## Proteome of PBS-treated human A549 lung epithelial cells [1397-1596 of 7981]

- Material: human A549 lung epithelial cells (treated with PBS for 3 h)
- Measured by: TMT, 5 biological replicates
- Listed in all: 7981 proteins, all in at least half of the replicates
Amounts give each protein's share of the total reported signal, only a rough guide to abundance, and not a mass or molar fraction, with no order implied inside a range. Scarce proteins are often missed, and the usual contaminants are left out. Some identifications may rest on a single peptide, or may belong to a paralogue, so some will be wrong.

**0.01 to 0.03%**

| symbol | accession | protein |
| --- | --- | --- |
| A2A323 | 0.691330826020337 |  |
| A2RUH1 | 0.738287121937868 |  |
| A8K1P0 | 0.791976819407008 |  |
| A8K798 | 0.647435520361991 |  |
| ABCD3 | P28288 | ATP-binding cassette sub-family D member 3 |
| ACBD5 | Q5T8D3 | Acyl-CoA-binding domain-containing protein 5 |
| ACOT9 | Q9Y305 | Acyl-coenzyme A thioesterase 9, mitochondrial |
| ADD1 | P35611 | Alpha-adducin |
| ADD2 | P35612 | Beta-adducin |
| ADSL | P30566 | Adenylosuccinate lyase |
| AFDN | P55196 | Afadin |
| ALAS1 | P13196 | 5-aminolevulinate synthase, non-specific, mitochondrial |
| ALDH4A1 | P30038 | Delta-1-pyrroline-5-carboxylate dehydrogenase, mitochondrial |
| ANP32B | Q92688 | Acidic leucine-rich nuclear phosphoprotein 32 family member B |
| ANXA7 | P20073 | Annexin A7 |
| APOL2 | Q9BQE5 | Apolipoprotein L2 |
| ARHGAP1 | Q07960 | Rho GTPase-activating protein 1 |
| ARID1A | O14497 | AT-rich interactive domain-containing protein 1A |
| ARMC6 | Q6NXE6 | Armadillo repeat-containing protein 6 |
| ATF7IP | Q6VMQ6 | Activating transcription factor 7-interacting protein 1 |
| ATL3 | Q6DD88 | Atlastin-3 |
| ATP5PB | P24539 | ATP synthase peripheral stalk subunit b, mitochondrial |
| ATP6V1B2 | P21281 | V-type proton ATPase subunit B, brain isoform |
| B1AKG4 | 0.964620131512392 |  |
| B2R494 | 0.78351148338287 |  |
| B2R591 | 0.265946349262746 |  |
| B2R5V4 | 0.544944018856806 |  |
| B2R811 | 0.813357037829167 |  |
| B2RDH9 | 0.54362418879056 |  |
| B2RTV9 | 0.544181657328222 |  |
| B3KSP7 | 0.830522986978475 |  |
| B4DKE7 | 0.734418426103647 |  |
| B4DQJ1 | 0.858183681513599 |  |
| B4DXJ7 | 0.834377173191772 |  |
| B7WPB9 | 0.798031207963411 |  |
| BLVRA | P53004 | Biliverdin reductase A |
| BPTF | Q12830 | Nucleosome-remodeling factor subunit BPTF |
| BRIX1 | Q8TDN6 | Ribosome biogenesis protein BRX1 homolog |
| C9JYA5 | 0.159539896373057 |  |
| CCDC186 | Q7Z3E2 | Coiled-coil domain-containing protein 186 |
| CCDC25 | Q86WR0 | Coiled-coil domain-containing protein 25 |
| CDC42BPB | Q9Y5S2 | Serine/threonine-protein kinase MRCK beta |
| CEP55 | Q53EZ4 | Centrosomal protein of 55 kDa |
| CETN2 | P41208 | Centrin-2 |
| CHMP4A | Q9BY43 | Charged multivesicular body protein 4a |
| CHP1 | Q99653 | Calcineurin B homologous protein 1 |
| CLTB | P09497 | Clathrin light chain B |
| CLU | P10909 | Clusterin |
| CNBP | P62633 | CCHC-type zinc finger nucleic acid binding protein |
| COMT | P21964 | Catechol O-methyltransferase |
| COPS2 | P61201 | COP9 signalosome complex subunit 2 |
| COX4I1 | P13073 | Cytochrome c oxidase subunit 4 isoform 1, mitochondrial |
| COX5A | P20674 | Cytochrome c oxidase subunit 5A, mitochondrial |
| CPSF7 | Q8N684 | Cleavage and polyadenylation specificity factor subunit 7 |
| CRKL | P46109 | Crk-like protein |
| CTCF | P49711 | Transcriptional repressor CTCF |
| CTSA | P10619 | Lysosomal protective protein |
| CTSB | P07858 | Cathepsin B |
| CUL3 | Q13618 | Cullin-3 |
| D3DNQ9 | 0.457624980772189 |  |
| D3DS49 | 0.756190061266168 |  |
| DBNL | Q9UJU6 | Drebrin-like protein |
| DDX47 | Q9H0S4 | Probable ATP-dependent RNA helicase DDX47 |
| DLG1 | Q12959 | Disks large homolog 1 |
| DNAJC13 | O75165 | DnaJ homolog subfamily C member 13 |
| DTYMK | P23919 | Thymidylate kinase |
| DYNC1LI2 | O43237 | Cytoplasmic dynein 1 light intermediate chain 2 |
| EDC4 | Q6P2E9 | Enhancer of mRNA-decapping protein 4 |
| EGLN1 | Q9GZT9 | Egl nine homolog 1 |
| EIF1AX | P47813 | Eukaryotic translation initiation factor 1A, X-chromosomal |
| EIF3J | O75822 | Eukaryotic translation initiation factor 3 subunit J |
| ENSA | O43768 | Alpha-endosulfine |
| EPB41L1 | Q9H4G0 | Band 4.1-like protein 1 |
| FNBP1L | Q5T0N5 | Formin-binding protein 1-like |
| GNS | P15586 | N-acetylglucosamine-6-sulfatase |
| GOLGA5 | Q8TBA6 | Golgin subfamily A member 5 |
| GRB2 | P62993 | Growth factor receptor-bound protein 2 |
| GRHPR | Q9UBQ7 | Glyoxylate reductase/hydroxypyruvate reductase |
| HBS1L | Q9Y450 | HBS1-like protein |
| HIRIP3 | Q9BW71 | HIRA-interacting protein 3 |
| HM13 | Q8TCT9 | Signal peptide peptidase |
| HMGB2 | P26583 | High mobility group protein B2 |
| HNRNPH3 | P31942 | Heterogeneous nuclear ribonucleoprotein H3 |
| hsa:11112 | 0.769350712830957 |  |
| hsa:26007 | 0.793983836206896 |  |
| hsa:27339 | 0.483943619278569 |  |
| hsa:29087 | 0.986630219435737 |  |
| hsa:29997 | 0.565336448598131 |  |
| hsa:51015 | 0.89131288981289 |  |
| ILF2 | Q12905 | Interleukin enhancer-binding factor 2 |
| ILKAP | Q9H0C8 | Integrin-linked kinase-associated serine/threonine phosphatase 2C |
| INF2 | Q27J81 | Inverted formin-2 |
| IRF2BP1 | Q8IU81 | Interferon regulatory factor 2-binding protein 1 |
| IRF2BP2 | Q7Z5L9 | Interferon regulatory factor 2-binding protein 2 |
| ITSN2 | Q9NZM3 | Intersectin-2 |
| KIF22 | Q14807 | Kinesin-like protein KIF22 |
| LPP | Q93052 | Lipoma-preferred partner |
| LSG1 | Q9H089 | Large subunit GTPase 1 homolog |
| LUC7L | Q9NQ29 | Putative RNA-binding protein Luc7-like 1 |
| MANF | P55145 | Mesencephalic astrocyte-derived neurotrophic factor |
| MAP2K2 | P36507 | Dual specificity mitogen-activated protein kinase kinase 2 |
| MAP7D1 | Q3KQU3 | MAP7 domain-containing protein 1 |
| MLEC | Q14165 | Malectin |
| MRPL11 | Q9Y3B7 | Large ribosomal subunit protein uL11m |
| MRPL28 | Q13084 | Large ribosomal subunit protein bL28m |
| MRPL40 | Q9NQ50 | Large ribosomal subunit protein mL40 |
| MRPL45 | Q9BRJ2 | Large ribosomal subunit protein mL45 |
| MRPS35 | P82673 | Small ribosomal subunit protein mS35 |
| MYDGF | Q969H8 | Myeloid-derived growth factor |
| NAXE | Q8NCW5 | NAD(P)H-hydrate epimerase |
| NCBP3 | Q53F19 | Nuclear cap-binding protein subunit 3 |
| NCK1 | P16333 | SH2/SH3 adapter protein NCK1 |
| NDUFAF2 | Q8N183 | NADH dehydrogenase [ubiquinone] 1 alpha subcomplex assembly factor 2 |
| NFX1 | Q12986 | Transcriptional repressor NF-X1 |
| NMI | Q13287 | N-myc-interactor |
| NNMT | P40261 | Nicotinamide N-methyltransferase |
| NOC3L | Q8WTT2 | Nucleolar complex protein 3 homolog |
| NOL11 | Q9H8H0 | Nucleolar protein 11 |
| NOP14 | P78316 | Nucleolar protein 14 |
| NOP16 | Q9Y3C1 | Nucleolar protein 16 |
| NRDC | O43847 | Nardilysin |
| NSA2 | O95478 | Ribosome biogenesis protein NSA2 homolog |
| NSDHL | Q15738 | Sterol-4-alpha-carboxylate 3-dehydrogenase, decarboxylating |
| NUDCD3 | Q8IVD9 | NudC domain-containing protein 3 |
| NUDT5 | Q9UKK9 | ADP-sugar pyrophosphatase |
| NUDT9 | Q9BW91 | ADP-ribose pyrophosphatase, mitochondrial |
| NUP107 | P57740 | Nuclear pore complex protein Nup107 |
| NUSAP1 | Q9BXS6 | Nucleolar and spindle-associated protein 1 |
| NVL | O15381 | Nuclear valosin-containing protein-like |
| PDXDC1 | Q6P996 | Pyridoxal-dependent decarboxylase domain-containing protein 1 |
| PEX19 | P40855 | Peroxisomal biogenesis factor 19 |
| PGM3 | O95394 | Phosphoacetylglucosamine mutase |
| PHAX | Q9H814 | Phosphorylated adapter RNA export protein |
| PHF14 | O94880 | PHD finger protein 14 |
| PIR | O00625 | Pirin |
| PITPNA | Q00169 | Phosphatidylinositol transfer protein alpha isoform |
| PLCB3 | Q01970 | 1-phosphatidylinositol 4,5-bisphosphate phosphodiesterase beta-3 |
| PLS1 | Q14651 | Plastin-1 |
| PLXNB2 | O15031 | Plexin-B2 |
| PMPCB | O75439 | Mitochondrial-processing peptidase subunit beta |
| POLDIP2 | Q9Y2S7 | Polymerase delta-interacting protein 2 |
| POLR2B | P30876 | DNA-directed RNA polymerase II subunit RPB2 |
| PPP2R2A | P63151 | Serine/threonine-protein phosphatase 2A 55 kDa regulatory subunit B alpha isoform |
| PRMT3 | O60678 | Protein arginine N-methyltransferase 3 |
| PSMB4 | P28070 | Proteasome subunit beta type-4 |
| PSMD10 | O75832 | 26S proteasome non-ATPase regulatory subunit 10 |
| PTCD3 | Q96EY7 | Small ribosomal subunit protein mS39 |
| PTPN23 | Q9H3S7 | Tyrosine-protein phosphatase non-receptor type 23 |
| PUS1 | Q9Y606 | Pseudouridylate synthase 1 homolog |
| RAB3GAP1 | Q15042 | Rab3 GTPase-activating protein catalytic subunit |
| RAP1B | P61224 | Ras-related protein Rap-1b |
| RBM15 | Q96T37 | RNA-binding protein 15 |
| RBM3 | P98179 | RNA-binding protein 3 |
| REXO2 | Q9Y3B8 | Oligoribonuclease, mitochondrial |
| RFC4 | P35249 | Replication factor C subunit 4 |
| RNASEH2A | O75792 | Ribonuclease H2 subunit A |
| RRM2 | P31350 | Ribonucleoside-diphosphate reductase subunit M2 |
| RRP1B | Q14684 | Ribosomal RNA processing protein 1 homolog B |
| SARNP | P82979 | SAP domain-containing ribonucleoprotein |
| SBNO1 | A3KN83 | Protein strawberry notch homolog 1 |
| SCAF1 | Q9H7N4 | Splicing factor, arginine/serine-rich 19 |
| SDHB | P21912 | Succinate dehydrogenase [ubiquinone] iron-sulfur subunit, mitochondrial |
| SEC13 | P55735 | Protein SEC13 homolog |
| SEPHS1 | P49903 | Selenide, water dikinase 1 |
| SNX3 | O60493 | Sorting nexin-3 |
| SORD | Q00796 | Sorbitol dehydrogenase |
| SPAG5 | Q96R06 | Sperm-associated antigen 5 |
| SPR | P35270 | Sepiapterin reductase |
| SRM | P19623 | Spermidine synthase |
| SRP68 | Q9UHB9 | Signal recognition particle subunit SRP68 |
| SRPRA | P08240 | Signal recognition particle receptor subunit alpha |
| SRSF10 | O75494 | Serine/arginine-rich splicing factor 10 |
| SRSF5 | Q13243 | Serine/arginine-rich splicing factor 5 |
| SRSF7 | Q16629 | Serine/arginine-rich splicing factor 7 |
| STAM2 | O75886 | Signal transducing adapter molecule 2 |
| STK24 | Q9Y6E0 | Serine/threonine-protein kinase 24 |
| SUGP1 | Q8IWZ8 | SURP and G-patch domain-containing protein 1 |
| SULT1A1 | P50225 | Sulfotransferase 1A1 |
| TAF7 | Q15545 | Transcription initiation factor TFIID subunit 7 |
| TBCB | Q99426 | Tubulin-folding cofactor B |
| TBL3 | Q12788 | Transducin beta-like protein 3 |
| TGOLN2 | O43493 | Trans-Golgi network integral membrane protein 2 |
| THOC2 | Q8NI27 | THO complex subunit 2 |
| TMEM214 | Q6NUQ4 | Transmembrane protein 214 |
| TXNDC12 | O95881 | Thioredoxin domain-containing protein 12 |
| TXNDC17 | Q9BRA2 | Thioredoxin domain-containing protein 17 |
| TXNDC9 | O14530 | Thioredoxin domain-containing protein 9 |
| UBE2M | P61081 | NEDD8-conjugating enzyme Ubc12 |
| UBR5 | O95071 | E3 ubiquitin-protein ligase UBR5 |
| UPF3B | Q9BZI7 | Regulator of nonsense transcripts 3B |
| UQCRFS1 | P47985 | Cytochrome b-c1 complex subunit Rieske, mitochondrial |
| UTP18 | Q9Y5J1 | U3 small nucleolar RNA-associated protein 18 homolog |
| UTP4 | Q969X6 | U3 small nucleolar RNA-associated protein 4 homolog |
| UTRN | P46939 | Utrophin |
| VCPIP1 | Q96JH7 | Deubiquitinating protein VCPIP1 |
| WDR33 | Q9C0J8 | pre-mRNA 3' end processing protein WDR33 |
| ZC2HC1A | Q96GY0 | Zinc finger C2HC domain-containing protein 1A |
| ZC3H14 | Q6PJT7 | Zinc finger CCCH domain-containing protein 14 |
| ZNF622 | Q969S3 | Cytoplasmic 60S subunit biogenesis factor ZNF622 |
| ZNHIT6 | Q9NWK9 | Box C/D snoRNA protein 1 |